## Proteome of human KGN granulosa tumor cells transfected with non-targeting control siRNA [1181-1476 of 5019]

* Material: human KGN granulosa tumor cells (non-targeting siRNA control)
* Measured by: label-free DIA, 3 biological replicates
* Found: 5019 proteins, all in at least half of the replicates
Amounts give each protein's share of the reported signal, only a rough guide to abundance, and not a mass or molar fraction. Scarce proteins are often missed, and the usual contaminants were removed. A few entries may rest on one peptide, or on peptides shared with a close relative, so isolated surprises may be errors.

| rank | gene | description | abundance (ppm) |
| --- | --- | --- | --- |
| 1181 | SMS | Spermine synthase | 110 |
| 1182 | ANP32E | Acidic leucine-rich nuclear phosphoprotein 32 family member E | 110 |
| 1183 | NSF | Vesicle-fusing ATPase | 110 |
| 1184 | SRRM2 | Serine/arginine repetitive matrix protein 2 | 110 |
| 1185 | FARSB | Phenylalanine--tRNA ligase beta subunit | 110 |
| 1186 | FAM120A | Constitutive coactivator of PPAR-gamma-like protein 1 | 110 |
| 1187 | PICALM | Phosphatidylinositol-binding clathrin assembly protein | 110 |
| 1188 | CDH2 | Cadherin-2 | 110 |
| 1189 | CEP170 | Centrosomal protein of 170 kDa | 110 |
| 1190 | STAT2 | Signal transducer and activator of transcription 2 | 110 |
| 1191 | NUDT21 | Cleavage and polyadenylation specificity factor subunit 5 | 110 |
| 1192 | HPRT1 | Hypoxanthine-guanine phosphoribosyltransferase | 110 |
| 1193 | GART | Trifunctional purine biosynthetic protein adenosine-3 | 110 |
| 1194 | COL4A1 | Collagen alpha-1(IV) chain | 110 |
| 1195 | RDH11 | Retinol dehydrogenase 11 | 110 |
| 1196 | EPS8 | Epidermal growth factor receptor kinase substrate 8 | 110 |
| 1197 | UBE2M | NEDD8-conjugating enzyme Ubc12 | 110 |
| 1198 | QKI | KH domain-containing RNA-binding protein QKI | 110 |
| 1199 | MESD | LRP chaperone MESD | 110 |
| 1200 | RBM39 | RNA-binding protein 39 | 110 |
| 1201 | PEPD | Xaa-Pro dipeptidase | 110 |
| 1202 | WDFY1 | WD repeat and FYVE domain-containing protein 1 | 110 |
| 1203 | SCAMP4 | Secretory carrier-associated membrane protein 4 | 110 |
| 1204 | RANGAP1 | Ran GTPase-activating protein 1 | 110 |
| 1205 | SNRPA1 | U2 small nuclear ribonucleoprotein A' | 110 |
| 1206 | ARPP19 | cAMP-regulated phosphoprotein 19 | 110 |
| 1207 | IDH3A | Isocitrate dehydrogenase [NAD] subunit alpha, mitochondrial | 110 |
| 1208 | HEBP2 | Heme-binding protein 2 | 110 |
| 1209 | DHX15 | ATP-dependent RNA helicase DHX15 | 110 |
| 1210 | PSMC4 | 26S proteasome regulatory subunit 6B | 110 |
| 1211 | SEC61A1 | Protein transport protein Sec61 subunit alpha isoform 1 | 110 |
| 1212 | SCFD1 | Sec1 family domain-containing protein 1 | 110 |
| 1213 | GNAS | Guanine nucleotide-binding protein G(s) subunit alpha isoforms short | 110 |
| 1214 | MCU | Calcium uniporter protein, mitochondrial | 110 |
| 1215 | NSFL1C | NSFL1 cofactor p47 | 110 |
| 1216 | UROD | Uroporphyrinogen decarboxylase | 110 |
| 1217 | PSMD9 | 26S proteasome non-ATPase regulatory subunit 9 | 110 |
| 1218 | SF3B1 | Splicing factor 3B subunit 1 | 110 |
| 1219 | JPT1 | Jupiter microtubule associated homolog 1 | 110 |
| 1220 | PAICS | Bifunctional phosphoribosylaminoimidazole carboxylase/phosphoribosylaminoimidazole succinocarboxamide synthetase | 110 |
| 1221 | RALB | Ras-related protein Ral-B | 110 |
| 1222 | ABI1 | Abl interactor 1 | 110 |
| 1223 | LAMTOR3 | Ragulator complex protein LAMTOR3 | 110 |
| 1224 | SCOC | Short coiled-coil protein | 110 |
| 1225 | CYC1 | Cytochrome c1, heme protein, mitochondrial | 110 |
| 1226 | UTRN | Utrophin | 110 |
| 1227 | EIF2AK2 | Interferon-induced, double-stranded RNA-activated protein kinase | 110 |
| 1228 | SEC11A | Signal peptidase complex catalytic subunit SEC11A | 110 |
| 1229 | CD81 | CD81 antigen | 110 |
| 1230 | STK24 | Serine/threonine-protein kinase 24 | 110 |
| 1231 | PGM3 | Phosphoacetylglucosamine mutase | 110 |
| 1232 | DNAJC10 | DnaJ homolog subfamily C member 10 | 110 |
| 1233 | EFHD2 | EF-hand domain-containing protein D2 | 110 |
| 1234 | CTSZ | Cathepsin Z | 110 |
| 1235 | MTCH2 | Mitochondrial carrier homolog 2 | 110 |
| 1236 | MCTS1 | Malignant T-cell-amplified sequence 1 | 110 |
| 1237 | PFDN1 | Prefoldin subunit 1 | 110 |
| 1238 | KPNA4 | Importin subunit alpha-3 | 100 |
| 1239 | SYNE1 | Nesprin-1 | 100 |
| 1240 | GMPS | GMP synthase [glutamine-hydrolyzing] | 100 |
| 1241 | CLTB | Clathrin light chain B | 100 |
| 1242 | KRAS | GTPase KRas | 100 |
| 1243 | PPP3R1 | Calcineurin subunit B type 1 | 100 |
| 1244 | TRIP6 | Thyroid receptor-interacting protein 6 | 100 |
| 1245 | SRPRB | Signal recognition particle receptor subunit beta | 100 |
| 1246 | COPS3 | COP9 signalosome complex subunit 3 | 100 |
| 1247 | ATP6V1B2 | V-type proton ATPase subunit B, brain isoform | 100 |
| 1248 | KPNA2 | Importin subunit alpha-1 | 100 |
| 1249 | VPS4B | Vacuolar protein sorting-associated protein 4B | 100 |
| 1250 | PTPA | Serine/threonine-protein phosphatase 2A activator | 100 |
| 1251 | HSD17B4 | Peroxisomal multifunctional enzyme type 2 | 100 |
| 1252 | MAP2K1 | Dual specificity mitogen-activated protein kinase kinase 1 | 100 |
| 1253 | LANCL1 | Glutathione S-transferase LANCL1 | 100 |
| 1254 | GALK1 | Galactokinase | 100 |
| 1255 | GLB1 | Beta-galactosidase | 100 |
| 1256 | RAC2 | Ras-related C3 botulinum toxin substrate 2 | 100 |
| 1257 | UGGT1 | UDP-glucose:glycoprotein glucosyltransferase 1 | 100 |
| 1258 | PPP1R18 | Phostensin | 100 |
| 1259 | SLC25A25 | Mitochondrial adenyl nucleotide antiporter SLC25A25 | 100 |
| 1260 | DNAJB4 | DnaJ homolog subfamily B member 4 | 100 |
| 1261 | SBDS | Ribosome maturation protein SBDS | 100 |
| 1262 | IFI16 | Gamma-interferon-inducible protein 16 | 100 |
| 1263 | PFKL | ATP-dependent 6-phosphofructokinase, liver type | 100 |
| 1264 | GMPPA | Mannose-1-phosphate guanylyltransferase regulatory subunit alpha | 100 |
| 1265 | FAHD1 | Oxaloacetate tautomerase FAHD1, mitochondrial | 100 |
| 1266 | MBNL1 | Muscleblind-like protein 1 | 100 |
| 1267 | PSIP1 | PC4 and SFRS1-interacting protein | 100 |
| 1268 | MYH10 | Myosin-10 | 100 |
| 1269 | PSMB10 | Proteasome subunit beta type-10 | 100 |
| 1270 | SAMM50 | Sorting and assembly machinery component 50 homolog | 100 |
| 1271 | LMO7 | LIM domain only protein 7 | 100 |
| 1272 | UBA6 | Ubiquitin-like modifier-activating enzyme 6 | 100 |
| 1273 | SNRPB2 | U2 small nuclear ribonucleoprotein B'' | 100 |
| 1274 | RAB6A | Ras-related protein Rab-6A | 100 |
| 1275 | DNM1L | Dynamin-1-like protein | 100 |
| 1276 | ARF6 | ADP-ribosylation factor 6 | 100 |
| 1277 | MRPS18B | Small ribosomal subunit protein mS40 | 100 |
| 1278 | RAB18 | Ras-related protein Rab-18 | 100 |
| 1279 | IAH1 | Isoamyl acetate-hydrolyzing esterase 1 homolog | 99 |
| 1280 | H3-3A | Histone H3.3 | 99 |
| 1281 | PSMB5 | Proteasome subunit beta type-5 | 99 |
| 1282 | LARP1 | La-related protein 1 | 99 |
| 1283 | ACOT7 | Cytosolic acyl coenzyme A thioester hydrolase | 99 |
| 1284 | AGK | Acylglycerol kinase, mitochondrial | 99 |
| 1285 | PRRC1 | Protein PRRC1 | 99 |
| 1286 | GET4 | Golgi to ER traffic protein 4 homolog | 98 |
| 1287 | RAB5B | Ras-related protein Rab-5B | 98 |
| 1288 | TRAPPC3 | Trafficking protein particle complex subunit 3 | 98 |
| 1289 | ASAH1 | Acid ceramidase | 98 |
| 1290 | RBMS1 | RNA-binding motif, single-stranded-interacting protein 1 | 98 |
| 1291 | PBDC1 | Protein PBDC1 | 98 |
| 1292 | SDC2 | Syndecan-2 | 97 |
| 1293 | TRA2B | Transformer-2 protein homolog beta | 97 |
| 1294 | ATP6V1E1 | V-type proton ATPase subunit E 1 | 97 |
| 1295 | TIPRL | TIP41-like protein | 97 |
| 1296 | TOR1AIP1 | Torsin-1A-interacting protein 1 | 97 |
| 1297 | PDCL3 | Phosducin-like protein 3 | 97 |
| 1298 | WBP2 | WW domain-binding protein 2 | 97 |
| 1299 | MLEC | Malectin | 97 |
| 1300 | RAB32 | Ras-related protein Rab-32 | 97 |
| 1301 | DNM2 | Dynamin-2 | 97 |
| 1302 | PRPF19 | Pre-mRNA-processing factor 19 | 96 |
| 1303 | PTGR1 | Prostaglandin reductase 1 | 96 |
| 1304 | ALDOC | Fructose-bisphosphate aldolase C | 96 |
| 1305 | EEF1E1 | Eukaryotic translation elongation factor 1 epsilon-1 | 96 |
| 1306 | CMBL | Carboxymethylenebutenolidase homolog | 96 |
| 1307 | PPIF | Peptidyl-prolyl cis-trans isomerase F, mitochondrial | 96 |
| 1308 | DLAT | Dihydrolipoyllysine-residue acetyltransferase component of pyruvate dehydrogenase complex, mitochondrial | 95 |
| 1309 | FLOT2 | Flotillin-2 | 95 |
| 1310 | BPGM | Bisphosphoglycerate mutase | 95 |
| 1311 | CCAR2 | Cell cycle and apoptosis regulator protein 2 | 95 |
| 1312 | AP1B1 | AP-1 complex subunit beta-1 | 94 |
| 1313 | CSNK2A1 | Casein kinase II subunit alpha | 94 |
| 1314 | G3BP2 | Ras GTPase-activating protein-binding protein 2 | 94 |
| 1315 | PAIP1 | Polyadenylate-binding protein-interacting protein 1 | 94 |
| 1316 | MAVS | Mitochondrial antiviral-signaling protein | 94 |
| 1317 | NIPSNAP1 | Protein NipSnap homolog 1 | 94 |
| 1318 | MYG1 | MYG1 exonuclease | 93 |
| 1319 | PHPT1 | 14 kDa phosphohistidine phosphatase | 93 |
| 1320 | SYPL1 | Synaptophysin-like protein 1 | 93 |
| 1321 | UBA2 | SUMO-activating enzyme subunit 2 | 93 |
| 1322 | KPNA3 | Importin subunit alpha-4 | 93 |
| 1323 | STT3B | Dolichyl-diphosphooligosaccharide--protein glycosyltransferase subunit STT3B | 93 |
| 1324 | ATAD3A | ATPase family AAA domain-containing protein 3A | 93 |
| 1325 | RCC2 | Protein RCC2 | 93 |
| 1326 | ADD3 | Gamma-adducin | 92 |
| 1327 | RHEB | GTP-binding protein Rheb | 92 |
| 1328 | CD276 | CD276 antigen | 92 |
| 1329 | CBS | Cystathionine beta-synthase | 92 |
| 1330 | CD2AP | CD2-associated protein | 92 |
| 1331 | PLBD2 | Putative phospholipase B-like 2 | 92 |
| 1332 | JMY | Junction-mediating and -regulatory protein | 92 |
| 1333 | AGPS | Alkyldihydroxyacetonephosphate synthase, peroxisomal | 91 |
| 1334 | PLOD1 | Procollagen-lysine,2-oxoglutarate 5-dioxygenase 1 | 91 |
| 1335 | ACOT2 | Acyl-coenzyme A thioesterase 2, mitochondrial | 91 |
| 1336 | RCC1 | Regulator of chromosome condensation | 91 |
| 1337 | SF3A1 | Splicing factor 3A subunit 1 | 91 |
| 1338 | TARDBP | TAR DNA-binding protein 43 | 91 |
| 1339 | PIP4K2B | Phosphatidylinositol 5-phosphate 4-kinase type-2 beta | 90 |
| 1340 | LETM1 | Mitochondrial proton/calcium exchanger protein | 90 |
| 1341 | MTX2 | Metaxin-2 | 90 |
| 1342 | DNAJA2 | DnaJ homolog subfamily A member 2 | 90 |
| 1343 | BLMH | Bleomycin hydrolase | 90 |
| 1344 | SNUPN | Snurportin-1 | 90 |
| 1345 | CDK1 | Cyclin-dependent kinase 1 | 89 |
| 1346 | LUZP1 | Leucine zipper protein 1 | 89 |
| 1347 | NUCB1 | Nucleobindin-1 | 89 |
| 1348 | TIMM44 | Mitochondrial import inner membrane translocase subunit TIM44 | 89 |
| 1349 | NDUFS2 | NADH dehydrogenase [ubiquinone] iron-sulfur protein 2, mitochondrial | 89 |
| 1350 | AHCYL1 | S-adenosylhomocysteine hydrolase-like protein 1 | 89 |
| 1351 | PPT1 | Palmitoyl-protein thioesterase 1 | 89 |
| 1352 | IKBIP | Inhibitor of nuclear factor kappa-B kinase-interacting protein | 89 |
| 1353 | LYPLA2 | Acyl-protein thioesterase 2 | 88 |
| 1354 | ACAA1 | 3-ketoacyl-CoA thiolase, peroxisomal | 88 |
| 1355 | NDUFA5 | NADH dehydrogenase [ubiquinone] 1 alpha subcomplex subunit 5 | 88 |
| 1356 | ABRACL | Costars family protein ABRACL | 88 |
| 1357 | RELCH | RAB11-binding protein RELCH | 88 |
| 1358 | ZNF207 | BUB3-interacting and GLEBS motif-containing protein ZNF207 | 88 |
| 1359 | GSR | Glutathione reductase, mitochondrial | 88 |
| 1360 | HMGCS1 | Hydroxymethylglutaryl-CoA synthase, cytoplasmic | 88 |
| 1361 | LSM8 | U6 snRNA-associated Sm-like protein LSm8 | 87 |
| 1362 | UQCRFS1 | Cytochrome b-c1 complex subunit Rieske, mitochondrial | 87 |
| 1363 | PABPC4 | Polyadenylate-binding protein 4 | 87 |
| 1364 | STAM | Signal transducing adapter molecule 1 | 87 |
| 1365 | SNRNP200 | U5 small nuclear ribonucleoprotein 200 kDa helicase | 87 |
| 1366 | FIS1 | Mitochondrial fission 1 protein | 87 |
| 1367 | UBXN1 | UBX domain-containing protein 1 | 87 |
| 1368 | HDAC1 | Histone deacetylase 1 | 87 |
| 1369 | HMOX1 | Heme oxygenase 1 | 86 |
| 1370 | DUSP3 | Dual specificity protein phosphatase 3 | 86 |
| 1371 | PAPSS1 | Bifunctional 3'-phosphoadenosine 5'-phosphosulfate synthase 1 | 86 |
| 1372 | GPD2 | Glycerol-3-phosphate dehydrogenase, mitochondrial | 86 |
| 1373 | RAB8A | Ras-related protein Rab-8A | 86 |
| 1374 | TBRG4 | FAST kinase domain-containing protein 4 | 86 |
| 1375 | NEK7 | Serine/threonine-protein kinase Nek7 | 86 |
| 1376 | EHD4 | EH domain-containing protein 4 | 86 |
| 1377 | ACSS2 | Acetyl-coenzyme A synthetase, cytoplasmic | 86 |
| 1378 | HUWE1 | E3 ubiquitin-protein ligase HUWE1 | 86 |
| 1379 | NAXE | NAD(P)H-hydrate epimerase | 86 |
| 1380 | SDCBP | Syntenin-1 | 86 |
| 1381 | PPP1R7 | Protein phosphatase 1 regulatory subunit 7 | 86 |
| 1382 | VBP1 | Prefoldin subunit 3 | 85 |
| 1383 | SQSTM1 | Sequestosome-1 | 85 |
| 1384 | RELA | Transcription factor p65 | 85 |
| 1385 | PRKAR2A | cAMP-dependent protein kinase type II-alpha regulatory subunit | 85 |
| 1386 | PMM2 | Phosphomannomutase 2 | 85 |
| 1387 | GNA11 | Guanine nucleotide-binding protein subunit alpha-11 | 84 |
| 1388 | RAPH1 | Ras-associated and pleckstrin homology domains-containing protein 1 | 84 |
| 1389 | SPCS3 | Signal peptidase complex subunit 3 | 84 |
| 1390 | LRRC47 | Leucine-rich repeat-containing protein 47 | 84 |
| 1391 | EFTUD2 | 116 kDa U5 small nuclear ribonucleoprotein component | 84 |
| 1392 | SUGT1 | Protein SGT1 homolog | 84 |
| 1393 | CISD2 | CDGSH iron-sulfur domain-containing protein 2 | 84 |
| 1394 | TRIM16 | Tripartite motif-containing protein 16 | 83 |
| 1395 | XPNPEP1 | Xaa-Pro aminopeptidase 1 | 83 |
| 1396 | RALY | RNA-binding protein Raly | 83 |
| 1397 | PPP2R2A | Serine/threonine-protein phosphatase 2A 55 kDa regulatory subunit B alpha isoform | 83 |
| 1398 | COPS4 | COP9 signalosome complex subunit 4 | 83 |
| 1399 | DAZAP1 | DAZ-associated protein 1 | 83 |
| 1400 | SERPINB1 | Leukocyte elastase inhibitor | 83 |
| 1401 | SNAP23 | Synaptosomal-associated protein 23 | 83 |
| 1402 | SCAMP3 | Secretory carrier-associated membrane protein 3 | 83 |
| 1403 | MARCKSL1 | MARCKS-related protein | 83 |
| 1404 | ARF5 | ADP-ribosylation factor 5 | 83 |
| 1405 | SUCLA2 | Succinate--CoA ligase [ADP-forming] subunit beta, mitochondrial | 83 |
| 1406 | NUMA1 | Nuclear mitotic apparatus protein 1 | 83 |
| 1407 | ERGIC2 | Endoplasmic reticulum-Golgi intermediate compartment protein 2 | 83 |
| 1408 | HAGH | Hydroxyacylglutathione hydrolase, mitochondrial | 82 |
| 1409 | KGD4 | Alpha-ketoglutarate dehydrogenase component 4 | 82 |
| 1410 | TPP2 | Tripeptidyl-peptidase 2 | 82 |
| 1411 | SDHB | Succinate dehydrogenase [ubiquinone] iron-sulfur subunit, mitochondrial | 82 |
| 1412 | SF3A2 | Splicing factor 3A subunit 2 | 82 |
| 1413 | PSMF1 | Proteasome inhibitor PI31 subunit | 81 |
| 1414 | PYCR2 | Pyrroline-5-carboxylate reductase 2 | 81 |
| 1415 | PAFAH1B3 | Platelet-activating factor acetylhydrolase IB subunit alpha1 | 81 |
| 1416 | UQCRQ | Cytochrome b-c1 complex subunit 8 | 81 |
| 1417 | DDX19B | ATP-dependent RNA helicase DDX19B | 81 |
| 1418 | FEN1 | Flap endonuclease 1 | 81 |
| 1419 | RER1 | Protein RER1 | 81 |
| 1420 | FXR1 | RNA-binding protein FXR1 | 81 |
| 1421 | COL6A1 | Collagen alpha-1(VI) chain | 81 |
| 1422 | SNTB2 | Beta-2-syntrophin | 81 |
| 1423 | OPTN | Optineurin | 81 |
| 1424 | CYRIB | CYFIP-related Rac1 interactor B | 81 |
| 1425 | LPP | Lipoma-preferred partner | 81 |
| 1426 | SUCLG2 | Succinate--CoA ligase [GDP-forming] subunit beta, mitochondrial | 80 |
| 1427 | FMNL3 | Formin-like protein 3 | 80 |
| 1428 | OAS3 | 2'-5'-oligoadenylate synthase 3 | 80 |
| 1429 | EML3 | Echinoderm microtubule-associated protein-like 3 | 80 |
| 1430 | PRKAA1 | 5'-AMP-activated protein kinase catalytic subunit alpha-1 | 80 |
| 1431 | HDGFL2 | Hepatoma-derived growth factor-related protein 2 | 80 |
| 1432 | MT-ATP6 | ATP synthase F(0) complex subunit a | 80 |
| 1433 | PIN1 | Peptidyl-prolyl cis-trans isomerase NIMA-interacting 1 | 80 |
| 1434 | TRA2A | Transformer-2 protein homolog alpha | 80 |
| 1435 | TAP1 | Antigen peptide transporter 1 | 80 |
| 1436 | NAMPT | Nicotinamide phosphoribosyltransferase | 79 |
| 1437 | BCLAF1 | Bcl-2-associated transcription factor 1 | 79 |
| 1438 | BUB3 | Mitotic checkpoint protein BUB3 | 79 |
| 1439 | ME2 | NAD-dependent malic enzyme, mitochondrial | 79 |
| 1440 | CAB39 | Calcium-binding protein 39 | 79 |
| 1441 | NDUFA8 | NADH dehydrogenase [ubiquinone] 1 alpha subcomplex subunit 8 | 79 |
| 1442 | TWF1 | Twinfilin-1 | 79 |
| 1443 | PRMT5 | Protein arginine N-methyltransferase 5 | 79 |
| 1444 | PPFIBP1 | Liprin-beta-1 | 79 |
| 1445 | ACOT13 | Acyl-coenzyme A thioesterase 13 | 79 |
| 1446 | TMED5 | Transmembrane emp24 domain-containing protein 5 | 79 |
| 1447 | SNX18 | Sorting nexin-18 | 78 |
| 1448 | TOMM22 | Mitochondrial import receptor subunit TOM22 homolog | 78 |
| 1449 | PSMD5 | 26S proteasome non-ATPase regulatory subunit 5 | 78 |
| 1450 | ATP5ME | ATP synthase F(0) complex subunit e, mitochondrial | 78 |
| 1451 | NCLN | BOS complex subunit NCLN | 78 |
| 1452 | PMVK | Phosphomevalonate kinase | 78 |
| 1453 | H1-10 | Histone H1.10 | 78 |
| 1454 | ECI1 | Enoyl-CoA delta isomerase 1, mitochondrial | 78 |
| 1455 | PGP | Glycerol-3-phosphate phosphatase | 78 |
| 1456 | PDE1C | Dual specificity calcium/calmodulin-dependent 3',5'-cyclic nucleotide phosphodiesterase 1C | 78 |
| 1457 | ATP6V1G1 | V-type proton ATPase subunit G 1 | 78 |
| 1458 | CD46 | Membrane cofactor protein | 78 |
| 1459 | HGS | Hepatocyte growth factor-regulated tyrosine kinase substrate | 78 |
| 1460 | CSDE1 | Cold shock domain-containing protein E1 | 77 |
| 1461 | NIT2 | Omega-amidase NIT2 | 77 |
| 1462 | DNAJC5 | DnaJ homolog subfamily C member 5 | 77 |
| 1463 | SP100 | Nuclear autoantigen Sp-100 | 77 |
| 1464 | MCRIP1 | Mapk-regulated corepressor-interacting protein 1 | 77 |
| 1465 | MAP2K2 | Dual specificity mitogen-activated protein kinase kinase 2 | 77 |
| 1466 | TOMM70 | Mitochondrial import receptor subunit TOM70 | 77 |
| 1467 | AAGAB | Alpha- and gamma-adaptin-binding protein p34 | 77 |
| 1468 | PSMD10 | 26S proteasome non-ATPase regulatory subunit 10 | 77 |
| 1469 | ACOT9 | Acyl-coenzyme A thioesterase 9, mitochondrial | 76 |
| 1470 | AP2A2 | AP-2 complex subunit alpha-2 | 76 |
| 1471 | BOLA2 | BolA-like protein 2 | 76 |
| 1472 | ZC3HAV1 | Zinc finger CCCH-type antiviral protein 1 | 76 |
| 1473 | ADAR | Double-stranded RNA-specific adenosine deaminase | 76 |
| 1474 | GCLM | Glutamate--cysteine ligase regulatory subunit | 76 |
| 1475 | ME1 | NADP-dependent malic enzyme | 76 |
| 1476 | UBLCP1 | Ubiquitin-like domain-containing CTD phosphatase 1 | 76 |